Title: At4g01040 (Chitinase domain-containing protein 1), Arabidopsis thaliana

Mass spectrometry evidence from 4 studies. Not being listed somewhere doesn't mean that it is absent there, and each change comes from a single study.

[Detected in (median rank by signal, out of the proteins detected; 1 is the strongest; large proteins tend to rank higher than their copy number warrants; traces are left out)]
dry seed — #1900 of 2800 (1 study)
root — #3600 of 7100 (2 studies, 3100 to 4200)

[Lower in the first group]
Arabidopsis thaliana plants; nitrogen starvation vs control with nitrogen, in atg7 knockout: 2.1× (n=4)